**Lignocellulose-derived inhibitor effects on Zymomonas mobilis 2032 proteins at the switch to xylose fermentation**

Engineered Zymomonas mobilis 2032 uses glucose first and only turns to xylose after glucose is exhausted, a transition that is impaired in concentrated plant hydrolysates. Cells were grown on a synthetic hydrolysate with or without 25 lignocellulose-derived inhibitors and compared about 1 h after glucose was depleted, at the start of xylose use.

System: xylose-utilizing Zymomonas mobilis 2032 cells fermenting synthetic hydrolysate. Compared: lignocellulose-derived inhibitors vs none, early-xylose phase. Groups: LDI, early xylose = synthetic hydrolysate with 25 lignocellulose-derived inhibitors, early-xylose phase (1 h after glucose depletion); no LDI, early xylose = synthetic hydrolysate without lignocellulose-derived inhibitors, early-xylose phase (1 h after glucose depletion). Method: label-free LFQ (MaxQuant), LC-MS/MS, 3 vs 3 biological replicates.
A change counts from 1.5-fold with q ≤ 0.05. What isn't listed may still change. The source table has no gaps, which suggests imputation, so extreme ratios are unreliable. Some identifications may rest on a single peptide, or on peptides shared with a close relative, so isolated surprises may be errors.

Of 1581 proteins tested, 9 were higher and 20 lower in “LDI, early xylose” than in “no LDI, early xylose”.

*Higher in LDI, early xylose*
• ZMO0283 – hydrophobe/amphiphile efflux-1 (HAE1) family RND efflux system transporter; 4.3-fold, q=2e-05
• ZMO0285 – NodT family RND efflux system outer membrane lipoprotein; 3.9-fold, q=2e-05
• ZMO0282 – MFP subunit of RND efflux system transporter; 3.9-fold, q=2e-05
• miaB – tRNA-2-methylthio-N(6)-dimethylallyladenosine synthase [Q5NRF3]; 1.7-fold, q=0.002
• mcpA1 – methyl-accepting chemotaxis sensory transducer [ZMO0202]; 1.7-fold, q=0.01
• aspB – aspartate/methionine/tyrosine aminotransferase [ZMO1682]; 1.7-fold, q=0.002
• cheB2 – response regulator receiver modulated CheB methylesterase [ZMO0878]; 1.6-fold, q=0.004
• ZMO1681 – Uncharacterized transporter ZMO1681 [Q5NLV5]; 1.5-fold, q=0.02
• ZMO0318 – short-chain dehydrogenase/reductase SDR; 1.5-fold, q=0.003

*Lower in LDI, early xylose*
• tolC – TolC family type I secretion outer membrane protein; 6.4-fold, q=0.004
• ZMO0252 – major intrinsic protein; 4.7-fold, q=0.0002
• ZMO0979 – TonB-dependent receptor; 3.9-fold, q=0.03
• ZMO1522 – TonB-dependent receptor; 3.5-fold, q=0.008
• fhuE – outer membrane receptor for ferric iron uptake; 3.2-fold, q=0.01
• ZMO1920 – Sulfur globule protein; 2.8-fold, q=0.03
• hlyD – HlyD family type I secretion membrane fusion protein; 2.3-fold, q=0.004
• pepX – S9 family peptidase; 2.2-fold, q=0.0005
• ZMOp39x027 – outermembrane autotransporter; 2.1-fold, q=0.006
• cyaB – type I secretion system ATPase; 1.9-fold, q=0.006
• ZMO0361 – Transporter; 1.9-fold, q=0.02
• ZMO1593 – peptidase M61 domain-containing protein; 1.7-fold, q=0.02
• ZMO1009 – SapC family protein; 1.7-fold, q=0.002
• ZMO1604 – phosphodiesterase I; 1.7-fold, q=0.03
• ZMO0912 – DUF885 domain-containing protein; 1.6-fold, q=0.03
• ZMO1291 – peptidase S10 serine carboxypeptidase; 1.6-fold, q=0.02
• ZMO1525 – multidrug efflux pump subunit TolC; 1.6-fold, q=0.01
• hemH – Ferrochelatase; 1.6-fold, q=0.03
• ZMO0992 – peptidase S10 serine carboxypeptidase; 1.5-fold, q=0.02
• ZMO0787 – glucose-methanol-choline oxidoreductase; 1.5-fold, q=0.006

The outer membrane component TolC of the Type I secretion system falls most strongly, alongside its partners HlyD and CyaB and the associated protein ZMO0252. The ZMO0282–0285 RND efflux pump remains about four-fold induced. A sulfur globule protein (ZMO1920) and several peptidases are also lower with inhibitors.